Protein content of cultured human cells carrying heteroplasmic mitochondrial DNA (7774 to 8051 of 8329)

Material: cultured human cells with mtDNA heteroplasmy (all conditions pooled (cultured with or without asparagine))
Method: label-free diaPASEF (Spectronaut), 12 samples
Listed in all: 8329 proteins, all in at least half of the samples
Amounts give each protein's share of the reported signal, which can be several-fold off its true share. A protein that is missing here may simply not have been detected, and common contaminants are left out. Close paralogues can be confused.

| gene | name | share (ppm) |
| --- | --- | --- |
| PPM1H | Protein phosphatase 1H | 4.5 |
| ITGB3BP | Centromere protein R | 4.5 |
| RWDD2B | RWD domain-containing protein 2B | 4.5 |
| SMURF2 | E3 ubiquitin-protein ligase SMURF2 | 4.5 |
| CREB3L2 | Cyclic AMP-responsive element-binding protein 3-like protein 2 | 4.5 |
| ZNF182 | Zinc finger protein 182 | 4.5 |
| SP4 | Transcription factor Sp4 | 4.4 |
| ZNF747 | Zinc finger protein 747 | 4.4 |
| CENPO | Centromere protein O | 4.4 |
| MLLT6 | Protein AF-17 | 4.4 |
| VWDE | von Willebrand factor D and EGF domain-containing protein | 4.4 |
| RLIM | E3 ubiquitin-protein ligase RLIM | 4.4 |
| TWSG1 | Twisted gastrulation protein homolog 1 | 4.4 |
| RBM24 | RNA-binding protein 24 | 4.4 |
| PDGFB | Platelet-derived growth factor subunit B | 4.4 |
| ZFAND6 | AN1-type zinc finger protein 6 | 4.4 |
| NPHP4 | Nephrocystin-4 | 4.4 |
| SCARF2 | Scavenger receptor class F member 2 | 4.4 |
| TOR2A | Torsin-2A | 4.4 |
| MAP2 | Microtubule-associated protein | 4.4 |
| FAM193A | Family with sequence similarity 193 member A | 4.4 |
| USP1 | Ubiquitin carboxyl-terminal hydrolase 1 | 4.4 |
| ARHGAP31 | Rho GTPase-activating protein 31 | 4.4 |
| LEPROT | Leptin receptor gene-related protein | 4.4 |
| FOXO1 | Forkhead box protein O1 | 4.4 |
| MRNIP | MRN complex-interacting protein | 4.4 |
| SLC6A15 | Sodium-dependent neutral amino acid transporter B(0)AT2 | 4.4 |
| FBXO4 | F-box only protein 4 | 4.4 |
| SNAPC4 | snRNA-activating protein complex subunit 4 | 4.3 |
| F10 | Coagulation factor X | 4.3 |
| IFT70A/IFT70B | Intraflagellar transport protein 70A | 4.3 |
| OBI1 | ORC ubiquitin ligase 1 | 4.3 |
| AFG1L | AFG1-like ATPase | 4.3 |
| SHROOM4 | Protein Shroom4 | 4.3 |
| KMT5B | Histone-lysine N-methyltransferase KMT5B | 4.3 |
| OGG1 | N-glycosylase/DNA lyase | 4.3 |
| METTL25 | Probable methyltransferase-like protein 25 | 4.3 |
| ADAT3 | Probable inactive tRNA-specific adenosine deaminase-like protein 3 | 4.3 |
| GINS4 | DNA replication complex GINS protein SLD5 | 4.3 |
| DCAF11 | DDB1- and CUL4-associated factor 11 | 4.3 |
| BCL6 | B-cell lymphoma 6 protein | 4.3 |
| PIGX | GPI alpha-1,4-mannosyltransferase I, stabilizing subunit | 4.3 |
| STRADA | STE20-related kinase adapter protein alpha | 4.3 |
| REL | Proto-oncogene c-Rel | 4.3 |
| MAML1 | Mastermind-like protein 1 | 4.2 |
| KLHL18 | Kelch-like protein 18 | 4.2 |
| JADE2 | Jade family PHD finger 2 | 4.2 |
| CPNE7 | Copine-7 | 4.2 |
| CUL9 | Cullin-9 | 4.2 |
| RGL1 | Ral guanine nucleotide dissociation stimulator-like 1 | 4.2 |
| KMT5A | N-lysine methyltransferase KMT5A | 4.2 |
| KATNIP | Katanin-interacting protein | 4.2 |
| ERICH5 | Glutamate-rich protein 5 | 4.2 |
| CACNB3 | Voltage-dependent L-type calcium channel subunit beta-3 | 4.2 |
| CNN1 | Calponin-1 | 4.2 |
| FIZ1 | Flt3-interacting zinc finger protein 1 | 4.2 |
| UCK1 | Uridine-cytidine kinase 1 | 4.2 |
| ZMAT3 | Zinc finger matrin-type protein 3 | 4.2 |
| ABHD17A | Alpha/beta hydrolase domain-containing protein 17A | 4.2 |
| PHLDA1 | Pleckstrin homology-like domain family A member 1 | 4.2 |
| B3GNT9 | UDP-GlcNAc:betaGal beta-1,3-N-acetylglucosaminyltransferase 9 | 4.2 |
| TXNDC16 | Thioredoxin domain-containing protein 16 | 4.2 |
| ZNF385A | Zinc finger protein 385A | 4.2 |
| ZNF646 | Zinc finger protein 646 | 4.2 |
| LOC122526780 | Uncharacterized protein | 4.2 |
| RAB30 | Ras-related protein Rab-30 | 4.2 |
| CLSTN3 | Calsyntenin-3 | 4.2 |
| ZNF330 | Zinc finger protein 330 | 4.2 |
| SFRP4 | Secreted frizzled-related protein 4 | 4.2 |
| NPAT | Protein NPAT | 4.2 |
| CRB2 | Protein crumbs homolog 2 | 4.1 |
| KIF5C | Kinesin heavy chain isoform 5C | 4.1 |
| GON4L | GON-4-like protein | 4.1 |
| PRDM2 | PR domain zinc finger protein 2 | 4.1 |
| RFFL | E3 ubiquitin-protein ligase rififylin | 4.1 |
| RHOQ | Rho-related GTP-binding protein RhoQ | 4.1 |
| MAGED1 | Melanoma-associated antigen D1 | 4.1 |
| LSM11 | U7 snRNA-associated Sm-like protein LSm11 | 4.1 |
| NAALADL2 | Inactive N-acetylated-alpha-linked acidic dipeptidase-like protein 2 | 4.1 |
| B7Z2G7 | cDNA FLJ61607, weakly similar to Glioma tumor suppressor candidate region gene 1 protein | 4.1 |
| SMIM19 | Small integral membrane protein 19 | 4.1 |
| CASP8AP2 | CASP8-associated protein 2 | 4.1 |
| AEBP2 | Zinc finger protein AEBP2 | 4.1 |
| PRELID1 | PRELI domain-containing protein 1, mitochondrial | 4.1 |
| COX7B | Cytochrome c oxidase subunit 7B, mitochondrial | 4.1 |
| SFN | 14-3-3 protein sigma | 4.1 |
| DALRD3 | DALR anticodon-binding domain-containing protein 3 | 4.1 |
| LATS1 | Serine/threonine-protein kinase LATS1 | 4.1 |
| RFK | Riboflavin kinase | 4.1 |
| NMI | N-myc-interactor | 4.1 |
| TRPC4AP | Short transient receptor potential channel 4-associated protein | 4.1 |
| UBE2B | Ubiquitin-conjugating enzyme E2 B | 4.1 |
| PHAF1 | Phagosome assembly factor 1 | 4.1 |
| ZNF70 | Zinc finger protein 70 | 4.1 |
| PRMT9 | Protein arginine N-methyltransferase 9 | 4.1 |
| KIF18A | Kinesin-like protein KIF18A | 4.1 |
| FIGNL1 | Fidgetin-like protein 1 | 4.1 |
| ZDHHC8 | Palmitoyltransferase ZDHHC8 | 4.1 |
| ABCA1 | Phospholipid-transporting ATPase ABCA1 | 4.1 |
| USP12 | Ubiquitin carboxyl-terminal hydrolase 12 | 4.1 |
| TCF3 | Transcription factor E2-alpha | 4.1 |
| ANGPTL2 | Angiopoietin-related protein 2 | 4.1 |
| TEPSIN | TEPSIN adaptor related protein complex 4 accessory protein | 4 |
| Q59FY9 | procollagen-proline 3-dioxygenase | 4 |
| GATA6 | Transcription factor GATA-6 | 4 |
| CC2D2A | Coiled-coil and C2 domain-containing protein 2A | 4 |
| POLK | DNA polymerase kappa | 4 |
| MED31 | Mediator of RNA polymerase II transcription subunit 31 | 4 |
| RAC3 | Rac family small GTPase 3 | 4 |
| AXIN1 | Axin-1 | 4 |
| ZNF770 | Zinc finger protein 770 | 4 |
| NBR1 | Next to BRCA1 gene 1 protein | 4 |
| CUTC | Copper homeostasis protein cutC homolog | 4 |
| PKIG | cAMP-dependent protein kinase inhibitor gamma | 4 |
| ZC3H6 | Zinc finger CCCH domain-containing protein 6 | 4 |
| PRKCE | Protein kinase C epsilon type | 4 |
| CBY1 | Protein chibby homolog 1 | 4 |
| CA2 | Carbonic anhydrase 2 | 4 |
| ULK1 | Serine/threonine-protein kinase ULK1 | 4 |
| RMI1 | RecQ-mediated genome instability protein 1 | 4 |
| PAN3 | PAN2-PAN3 deadenylation complex subunit PAN3 | 3.9 |
| BEND3 | BEN domain-containing protein 3 | 3.9 |
| SENP7 | Sentrin-specific protease 7 | 3.9 |
| ATG4A | Cysteine protease ATG4A | 3.9 |
| ARHGEF17 | Rho guanine nucleotide exchange factor 17 | 3.9 |
| PTPN6 | Tyrosine-protein phosphatase non-receptor type 6 | 3.9 |
| STARD4 | StAR-related lipid transfer protein 4 | 3.9 |
| KCTD2 | BTB/POZ domain-containing protein KCTD2 | 3.9 |
| ATXN7L2 | Ataxin 7 like 2 | 3.9 |
| LPIN1 | Phosphatidate phosphatase LPIN1 | 3.9 |
| GRIP1 | Glutamate receptor-interacting protein 1 | 3.9 |
| GALT | Galactose-1-phosphate uridylyltransferase | 3.9 |
| LRIG1 | Leucine-rich repeats and immunoglobulin-like domains protein 1 | 3.9 |
| ZNF202 | Zinc finger protein 202 | 3.9 |
| ST3GAL4 | CMP-N-acetylneuraminate-beta-galactosamide-alpha-2,3-sialyltransferase 4 | 3.9 |
| ENC1 | Ectoderm-neural cortex protein 1 | 3.9 |
| RFNG | Beta-1,3-N-acetylglucosaminyltransferase radical fringe | 3.9 |
| FAM219B | Protein FAM219B | 3.9 |
| TET2 | Methylcytosine dioxygenase TET2 | 3.9 |
| KLF5 | Krueppel-like factor 5 | 3.9 |
| PRICKLE3 | Prickle planar cell polarity protein 3 | 3.9 |
| AIRIM | AFG2-interacting ribosome maturation factor | 3.9 |
| TMEM208 | Transmembrane protein 208 | 3.9 |
| NFKBIE | NF-kappa-B inhibitor epsilon | 3.8 |
| CEP76 | Centrosomal protein of 76 kDa | 3.8 |
| MTBP | Mdm2-binding protein | 3.8 |
| NDUFC2 | NADH dehydrogenase [ubiquinone] 1 subunit C2 | 3.8 |
| TMEM131L | Transmembrane protein 131-like | 3.8 |
| IMPACT | Protein IMPACT | 3.8 |
| DDR1 | Epithelial discoidin domain-containing receptor 1 | 3.8 |
| FRMD4B | FERM domain-containing protein 4B | 3.8 |
| DGKD | Diacylglycerol kinase delta | 3.8 |
| CHRM3 | Muscarinic acetylcholine receptor M3 | 3.8 |
| NADSYN1 | Glutamine-dependent NAD(+) synthetase | 3.8 |
| CRYL1 | Lambda-crystallin homolog | 3.8 |
| PRAG1 | Inactive tyrosine-protein kinase PRAG1 | 3.8 |
| IGFBP2 | Insulin-like growth factor-binding protein 2 | 3.8 |
| B3GNT2 | N-acetyllactosaminide beta-1,3-N-acetylglucosaminyltransferase 2 | 3.8 |
| SLC41A2 | Solute carrier family 41 member 2 | 3.8 |
| MFAP3 | Microfibril-associated glycoprotein 3 | 3.7 |
| ZNF408 | Zinc finger protein 408 | 3.7 |
| PRELID3A | PRELI domain containing protein 3A | 3.7 |
| ZNF146 | Zinc finger protein OZF | 3.7 |
| CHST7 | Carbohydrate sulfotransferase 7 | 3.7 |
| PHKA2 | Phosphorylase b kinase regulatory subunit alpha, liver isoform | 3.7 |
| ARHGAP26 | Rho GTPase-activating protein 26 | 3.7 |
| TTC12 | Tetratricopeptide repeat protein 12 | 3.7 |
| FAM111B | Serine protease FAM111B | 3.7 |
| ATAT1 | Alpha-tubulin N-acetyltransferase 1 | 3.7 |
| PSEN2 | Presenilin-2 | 3.7 |
| LRP12 | Low-density lipoprotein receptor-related protein 12 | 3.7 |
| CHFR | E3 ubiquitin-protein ligase CHFR | 3.7 |
| ATN1 | Atrophin-1 | 3.7 |
| MAFG | Transcription factor MafG | 3.7 |
| HDAC5 | Histone deacetylase 5 | 3.7 |
| TFAP4 | Transcription factor AP-4 | 3.7 |
| TTC8 | Tetratricopeptide repeat protein 8 | 3.7 |
| FAM171B | Protein FAM171B | 3.7 |
| NAB1 | NGFI-A-binding protein 1 | 3.7 |
| CTNNA3 | Catenin alpha-3 | 3.7 |
| TMEM175 | Endosomal/lysosomal proton channel TMEM175 | 3.7 |
| SETD5 | Histone-lysine N-methyltransferase SETD5 | 3.7 |
| TRAF5 | TNF receptor-associated factor 5 | 3.7 |
| AKAP10 | A-kinase anchor protein 10, mitochondrial | 3.7 |
| TCEA2 | Transcription elongation factor A protein 2 | 3.7 |
| SPRED1 | Sprouty-related, EVH1 domain-containing protein 1 | 3.6 |
| TYW3 | tRNA wybutosine-synthesizing protein 3 homolog | 3.6 |
| INIP | SOSS complex subunit C | 3.6 |
| CAMSAP3 | Calmodulin-regulated spectrin-associated protein 3 | 3.6 |
| MSANTD3 | Myb/SANT-like DNA-binding domain-containing protein 3 | 3.6 |
| NEK4 | Serine/threonine-protein kinase Nek4 | 3.6 |
| UVSSA | UV-stimulated scaffold protein A | 3.6 |
| SGO2 | Shugoshin 2 | 3.6 |
| ALKBH1 | AlkB homolog 1, histone H2A dioxygenase | 3.6 |
| NUPR1 | Nuclear protein 1 | 3.6 |
| RAB3IL1 | Guanine nucleotide exchange factor for Rab-3A | 3.6 |
| NACAD | NAC-alpha domain-containing protein 1 | 3.6 |
| CDCA3 | Cell division cycle-associated protein 3 | 3.6 |
| NCOA1 | Nuclear receptor coactivator 1 | 3.6 |
| UNKL | Unk like zinc finger | 3.6 |
| UST | Uronyl 2-sulfotransferase | 3.6 |
| IL13RA1 | Interleukin-13 receptor subunit alpha-1 | 3.6 |
| POLL | DNA polymerase lambda | 3.5 |
| OSBP2 | Oxysterol-binding protein 2 | 3.5 |
| SATB2 | DNA-binding protein SATB2 | 3.5 |
| EEF1AKMT2 | EEF1A lysine methyltransferase 2 | 3.5 |
| RNFT2 | E3 ubiquitin-protein ligase RNFT2 | 3.5 |
| MIER3 | Mesoderm induction early response protein 3 | 3.5 |
| STARD5 | StAR-related lipid transfer protein 5 | 3.5 |
| PARP10 | Protein mono-ADP-ribosyltransferase PARP10 | 3.5 |
| IFT88 | Intraflagellar transport protein 88 homolog | 3.5 |
| EDRF1 | Erythroid differentiation-related factor 1 | 3.5 |
| PATJ | InaD-like protein | 3.5 |
| F2R | Proteinase-activated receptor 1 | 3.5 |
| MAP3K1 | Mitogen-activated protein kinase kinase kinase 1 | 3.5 |
| MIEF2 | Mitochondrial dynamics protein MID49 | 3.5 |
| IFIT1 | Antiviral innate immune response effector IFIT1 | 3.5 |
| KLHL29 | Kelch-like protein 29 | 3.5 |
| BRCA1 | Breast cancer type 1 susceptibility protein | 3.5 |
| TBC1D8B | TBC1 domain family member 8B | 3.5 |
| GBA2 | Non-lysosomal glucosylceramidase | 3.5 |
| PPM1D | Protein phosphatase 1D | 3.5 |
| P2RX4 | P2X purinoceptor 4 | 3.5 |
| TMCO4 | Transmembrane and coiled-coil domain-containing protein 4 | 3.5 |
| BMAL1 | Basic helix-loop-helix ARNT-like protein 1 | 3.5 |
| PAG1 | Phosphoprotein associated with glycosphingolipid-enriched microdomains 1 | 3.5 |
| PHYKPL | 5-phosphohydroxy-L-lysine phospho-lyase | 3.4 |
| CHML | Rab proteins geranylgeranyltransferase component A 2 | 3.4 |
| RIN3 | Ras and Rab interactor 3 | 3.4 |
| ZKSCAN4 | Zinc finger protein with KRAB and SCAN domains 4 | 3.4 |
| WASHC2C | WASH complex subunit 2C | 3.4 |
| SENP5 | Sentrin-specific protease 5 | 3.4 |
| CEP83 | Centrosomal protein of 83 kDa | 3.4 |
| IVL | Involucrin | 3.4 |
| RPS6KA5 | Ribosomal protein S6 kinase alpha-5 | 3.4 |
| ZC3H3 | Zinc finger CCCH domain-containing protein 3 | 3.4 |
| MLLT10 | Protein AF-10 | 3.4 |
| ZNF691 | Zinc finger protein 691 | 3.4 |
| FBXO3 | F-box only protein 3 | 3.4 |
| TSTD1 | Thiosulfate:glutathione sulfurtransferase | 3.4 |
| POC1A | POC1 centriolar protein homolog A | 3.4 |
| RASSF1 | Ras association domain-containing protein 1 | 3.4 |
| ARHGEF16 | Rho guanine nucleotide exchange factor 16 | 3.4 |
| WWC3 | Protein WWC3 | 3.4 |
| CYP4V2 | Cytochrome P450 4V2 | 3.4 |
| PLEKHA7 | Pleckstrin homology domain-containing family A member 7 | 3.4 |
| C18orf32 | UPF0729 protein C18orf32 | 3.4 |
| CARD10 | Caspase recruitment domain-containing protein 10 | 3.3 |
| FBXO46 | F-box only protein 46 | 3.3 |
| TCTN1 | Tectonic-1 | 3.3 |
| ZNF629 | Zinc finger protein 629 | 3.3 |
| DKFZp686M0430 | Uncharacterized protein DKFZp686M0430 | 3.3 |
| ZNF277 | Zinc finger protein 277 | 3.3 |
| TRAFD1 | TRAF-type zinc finger domain-containing protein 1 | 3.3 |
| ARHGEF5 | Rho guanine nucleotide exchange factor 5 | 3.3 |
| POLH | DNA polymerase eta | 3.3 |
| THAP4 | Peroxynitrite isomerase THAP4 | 3.3 |
| KIAA0930 | Uncharacterized protein KIAA0930 | 3.3 |
| GFOD1 | Glucose-fructose oxidoreductase domain-containing protein 1 | 3.3 |
| PIR | Pirin | 3.3 |
| LSM10 | U7 snRNA-associated Sm-like protein LSm10 | 3.3 |
| CASP1 | Caspase-1 | 3.3 |
| CDKN1B | Cyclin-dependent kinase inhibitor 1B | 3.3 |
| ZDHHC18 | Palmitoyltransferase ZDHHC18 | 3.2 |
| BTBD9 | BTB/POZ domain-containing protein 9 | 3.2 |
| DTX3 | Probable E3 ubiquitin-protein ligase DTX3 | 3.2 |
| MYBL2 | Myb-related protein B | 3.2 |
| PLCG2 | 1-phosphatidylinositol 4,5-bisphosphate phosphodiesterase gamma-2 | 3.2 |
| MLXIP | MLX-interacting protein | 3.2 |
| QRICH1 | Transcriptional regulator QRICH1 | 3.2 |
| GDPGP1 | GDP-D-glucose phosphorylase 1 | 3.2 |
| TENT4A | Terminal nucleotidyltransferase 4A | 3.2 |
| SNX29 | Sorting nexin-29 | 3.2 |
| HPSE | Heparanase | 3.2 |
| ZNF627 | Zinc finger protein 627 | 3.2 |
| COQ2 | 4-hydroxybenzoate polyprenyltransferase, mitochondrial | 3.2 |
| REXO1 | RNA exonuclease 1 homolog | 3.2 |
| SPNS2 | Sphingosine-1-phosphate transporter SPNS2 | 3.2 |